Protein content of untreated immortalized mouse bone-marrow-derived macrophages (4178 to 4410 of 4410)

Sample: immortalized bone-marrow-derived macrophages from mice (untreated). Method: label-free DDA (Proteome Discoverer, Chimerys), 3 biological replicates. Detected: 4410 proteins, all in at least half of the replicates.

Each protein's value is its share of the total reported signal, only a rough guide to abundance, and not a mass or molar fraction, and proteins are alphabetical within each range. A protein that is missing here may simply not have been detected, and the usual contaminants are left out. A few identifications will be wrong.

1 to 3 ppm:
Symbol	Protein name
Abca1	Phospholipid-transporting ATPase ABCA1
Abl2	Tyrosine-protein kinase ABL2
Akap13	A-kinase anchor protein 13
Akt1s1	Proline-rich AKT1 substrate 1
Aoah	Acyloxyacyl hydrolase
Aplf	Aprataxin and PNK-like factor
Arfrp1	ADP-ribosylation factor-related protein 1
Arid1b	AT-rich interactive domain-containing protein 1B
Arih2	E3 ubiquitin-protein ligase ARIH2
Armc10	Armadillo repeat-containing protein 10
Atad1	Outer mitochondrial transmembrane helix translocase
Atp13a1	Endoplasmic reticulum transmembrane helix translocase
Avl9	Late secretory pathway protein AVL9 homolog
Baiap2	BAR/IMD domain-containing adapter protein 2
Bnip1	Vesicle transport protein SEC20
Brat1	Integrator complex assembly factor BRAT1
Brd9	Bromodomain-containing protein 9
Bub1	Mitotic checkpoint serine/threonine-protein kinase BUB1
Castor2	Cytosolic arginine sensor for mTORC1 subunit 2
Ccnt2	Cyclin-T2
Ccny	Cyclin-Y
Cdc45	Cell division control protein 45 homolog
Cdca8	Borealin
Cep152	Centrosomal protein of 152 kDa
Cerk	Ceramide kinase
Cfap418	Cilia- and flagella-associated protein 418
Cfl2	Cofilin-2
Chd8	Chromodomain-helicase-DNA-binding protein 8
Chp1	Calcineurin B homologous protein 1
Chtf18	Chromosome transmission fidelity protein 18 homolog
Chuk	Inhibitor of nuclear factor kappa-B kinase subunit alpha
Clcn3	H(+)/Cl(-) exchange transporter 3
Coil	Coilin
Crybg3	Beta/gamma crystallin domain-containing protein 3
Cstf2t	Cleavage stimulation factor subunit 2 tau variant
Ctsf	Cathepsin F
Cybc1	Cytochrome b-245 chaperone 1
Dapk1	Death-associated protein kinase 1
Dapk3	Death-associated protein kinase 3
Dcaf11	DDB1- and CUL4-associated factor 11
Dhrs7b	Dehydrogenase/reductase SDR family member 7B
Diaph2	Protein diaphanous homolog 2
Dlgap5	Disks large-associated protein 5
Dnajc11	DnaJ homolog subfamily C member 11
Dok3	Docking protein 3
Dym	Dymeclin
Eef2kmt	Protein-lysine N-methyltransferase EEF2KMT
Eral1	GTPase Era, mitochondrial
Erlec1	Endoplasmic reticulum lectin 1
Exoc6	Exocyst complex component 6
Fbxl8	F-box/LRR-repeat protein 8
Fbxo21	F-box only protein 21
Fdx1	Adrenodoxin, mitochondrial
Fn3krp	Ketosamine-3-kinase
Fosl2	Fos-related antigen 2
Fxn	Frataxin, mitochondrial
Gadd45gip1	Large ribosomal subunit protein mL64
Golga1	Golgin subfamily A member 1
Gspt2	Eukaryotic peptide chain release factor GTP-binding subunit ERF3B
Hacl1	2-hydroxyacyl-CoA lyase 1
Hax1	HCLS1-associated protein X-1
Hdac3	Histone deacetylase 3
Hdac4	Histone deacetylase 4
Herc6	E3 ISG15--protein ligase Herc6
Hfe	Hereditary hemochromatosis protein homolog
Hps3	BLOC-2 complex member HPS3
Hps6	BLOC-2 complex member HPS6
Hrob	Homologous recombination OB-fold protein
Iba57	Iron-sulfur cluster assembly factor IBA57, mitochondrial
Igtp	Immunity-related GTPase family M protein 3
Ints6	Integrator complex subunit 6
Irf8	Interferon regulatory factor 8
Kiaa2013	Uncharacterized protein KIAA2013
Kin	DNA/RNA-binding protein KIN17
Lrrk1	Leucine-rich repeat serine/threonine-protein kinase 1
Lrsam1	E3 ubiquitin-protein ligase LRSAM1
Lsm14b	Protein LSM14 homolog B
Maea	E3 ubiquitin-protein transferase MAEA
Mafg	Transcription factor MafG
Map3k5	Mitogen-activated protein kinase kinase kinase 5
Map4k1	Mitogen-activated protein kinase kinase kinase kinase 1
Map4k5	Mitogen-activated protein kinase kinase kinase kinase 5
Mdc1	Mediator of DNA damage checkpoint protein 1
Med4	Mediator of RNA polymerase II transcription subunit 4
Mettl14	N(6)-adenosine-methyltransferase non-catalytic subunit METTL14
Mfn1	Mitofusin-1
Mipep	Mitochondrial intermediate peptidase
Mocos	Molybdenum cofactor sulfurase
Mrpl16	Large ribosomal subunit protein uL16m
Mrpl20	Large ribosomal subunit protein bL20m
Mtif2	Translation initiation factor IF-2, mitochondrial
Mtm1	Myotubularin
Mxi1	Max-interacting protein 1
Ncapg2	Condensin-2 complex subunit G2
Ndufa4	Cytochrome c oxidase subunit NDUFA4
Ndufb10	NADH dehydrogenase [ubiquinone] 1 beta subcomplex subunit 10
Nedd1	Protein NEDD1
Nlrc4	NLR family CARD domain-containing protein 4
Nlrp1b	NACHT, LRR and PYD domains-containing protein 1b allele 1
Nr2c2ap	Nuclear receptor 2C2-associated protein
Nudt7	Peroxisomal coenzyme A diphosphatase NUDT7
Ogfod1	Prolyl 3-hydroxylase OGFOD1
Orc3	Origin recognition complex subunit 3
P2rx4	P2X purinoceptor 4
Pank4	4'-phosphopantetheine phosphatase
Parp10	Protein mono-ADP-ribosyltransferase PARP10
Pde4dip	Myomegalin
Pdlim7	PDZ and LIM domain protein 7
Pdxp	Chronophin
Pex16	Peroxisomal membrane protein PEX16
Phip	PH-interacting protein
Pigs	GPI-anchor transamidase component PIGS
Pik3r2	Phosphatidylinositol 3-kinase regulatory subunit beta
Pip5k1a	Phosphatidylinositol 4-phosphate 5-kinase type-1 alpha
Pole2	DNA polymerase epsilon subunit 2
Polr3h	DNA-directed RNA polymerase III subunit RPC8
Ppif	Peptidyl-prolyl cis-trans isomerase F, mitochondrial
Ppp4r3b	Serine/threonine-protein phosphatase 4 regulatory subunit 3B
Prmt7	Protein arginine N-methyltransferase 7
Ptgs1	Prostaglandin G/H synthase 1
Q8K039	Uncharacterized protein KIAA1143 homolog
Q8VE95	UPF0598 protein C8orf82 homolog
Qrich1	Transcriptional regulator QRICH1
R3hdm2	R3H domain-containing protein 2
Rad18	E3 ubiquitin-protein ligase RAD18
Rai14	Ankycorbin
Ralgapb	Ral GTPase-activating protein subunit beta
Rb1cc1	RB1-inducible coiled-coil protein 1
Rfc1	Replication factor C subunit 1
Rhob	Rho-related GTP-binding protein RhoB
Rwdd2a	RWD domain-containing protein 2A
S100a1	Protein S100-A1
Scrn2	Secernin-2
Sdc4	Syndecan-4
Sde2	Splicing regulator SDE2
Setd7	Histone-lysine N-methyltransferase SETD7
Shq1	Protein SHQ1 homolog
Sipa1l2	Signal-induced proliferation-associated 1-like protein 2
Slc30a6	Zinc transporter 6
Slc7a1	High affinity cationic amino acid transporter 1
Snx15	Sorting nexin-15
Snx16	Sorting nexin-16
Soat1	Sterol O-acyltransferase 1
Sorbs1	Sorbin and SH3 domain-containing protein 1
Sp3	Transcription factor Sp3
Srpra	Signal recognition particle receptor subunit alpha
Stau2	Double-stranded RNA-binding protein Staufen homolog 2
Tbc1d1	TBC1 domain family member 1
Tcp11l1	T-complex protein 11-like protein 1
Tgfb1	Transforming growth factor beta-1 proprotein
Timm29	Mitochondrial import inner membrane translocase subunit Tim29
Tmem135	Transmembrane protein 135
Tor1a	Torsin-1A
Tpk1	Thiamine pyrophosphokinase 1
Trim27	Zinc finger protein RFP
Trio	Triple functional domain protein
Trip10	Cdc42-interacting protein 4
Trmt11	tRNA (guanine(10)-N(2))-methyltransferase TRMT11
Trmu	Mitochondrial tRNA-specific 2-thiouridylase 1
Trnau1ap	tRNA selenocysteine 1-associated protein 1
Tsen54	tRNA-splicing endonuclease subunit Sen54
Tstd2	Thiosulfate sulfurtransferase/rhodanese-like domain-containing protein 2
Ttc38	Tetratricopeptide repeat protein 38
Ttf1	Transcription termination factor 1
Ttf2	Transcription termination factor 2
Ttpal	Alpha-tocopherol transfer protein-like
Tubgcp4	Gamma-tubulin complex component 4
Tut7	Terminal uridylyltransferase 7
Ubac1	Ubiquitin-associated domain-containing protein 1
Ubr3	E3 ubiquitin-protein ligase UBR3
Upp1	Uridine phosphorylase 1
Usp34	Ubiquitin carboxyl-terminal hydrolase 34
Wdr44	WD repeat-containing protein 44
Xpnpep3	Xaa-Pro aminopeptidase 3
Yif1b	Protein YIF1B
Zfp91	E3 ubiquitin-protein ligase ZFP91
Zfpl1	Zinc finger protein-like 1
Znhit2	Zinc finger HIT domain-containing protein 2
Zyg11b	Protein zyg-11 homolog B

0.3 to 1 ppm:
Gene name	Description
Abcc4	ATP-binding cassette sub-family C member 4
Adck1	AarF domain-containing protein kinase 1
Agk	Acylglycerol kinase, mitochondrial
Bbx	HMG box transcription factor BBX
Bloc1s6	Biogenesis of lysosome-related organelles complex 1 subunit 6
Casc3	Protein CASC3
Casp7	Caspase-7
Ccdc91	Coiled-coil domain-containing protein 91
Cmc2	COX assembly mitochondrial protein 2 homolog
Cnn3	Calponin-3
Cyp51a1	Lanosterol 14-alpha demethylase
Ell	RNA polymerase II elongation factor ELL
Eloa	Elongin-A
Fam118b	Protein FAM118B
Fbxo30	F-box only protein 30
Flad1	FAD synthase
Golim4	Golgi integral membrane protein 4
Gpatch8	G patch domain-containing protein 8
Gse1	Genetic suppressor element 1
Kif21b	Kinesin-like protein KIF21B
Ldhb	L-lactate dehydrogenase B chain
Lrrc8d	Volume-regulated anion channel subunit LRRC8D
Lyst	Lysosomal-trafficking regulator
Med23	Mediator of RNA polymerase II transcription subunit 23
Mettl1	tRNA (guanine-N(7)-)-methyltransferase
Mmab	Corrinoid adenosyltransferase MMAB
Mto1	5-taurinomethyluridine-[tRNA] synthase subunit MTO1, mitochondrial
Noa1	Nitric oxide-associated protein 1
Orc2	Origin recognition complex subunit 2
Pex5	Peroxisomal targeting signal 1 receptor
Pold4	DNA polymerase delta subunit 4
Pole4	DNA polymerase epsilon subunit 4
Pstpip2	Proline-serine-threonine phosphatase-interacting protein 2
Rab7b	Ras-related protein Rab-7b
Rhof	Rho-related GTP-binding protein RhoF
Rpp14	Ribonuclease P protein subunit p14
Saa3	Serum amyloid A-3 protein
Sharpin	Sharpin
Slc12a2	Solute carrier family 12 member 2
Slc43a2	Large neutral amino acids transporter small subunit 4
Stk11	Serine/threonine-protein kinase STK11
Syne1	Nesprin-1
Taf6	Transcription initiation factor TFIID subunit 6
Tbp	TATA-box-binding protein
Tgfbrap1	Transforming growth factor-beta receptor-associated protein 1
Trmt10a	tRNA methyltransferase 10 homolog A
Trpc4ap	Short transient receptor potential channel 4-associated protein
Tsc1	Hamartin
Tubgcp5	Gamma-tubulin complex component 5
Ube2d2	Ubiquitin-conjugating enzyme E2 D2
Vps13b	Intermembrane lipid transfer protein VPS13B
Vps37b	Vacuolar protein sorting-associated protein 37B
Wrap53	Telomerase Cajal body protein 1
Yeats4	YEATS domain-containing protein 4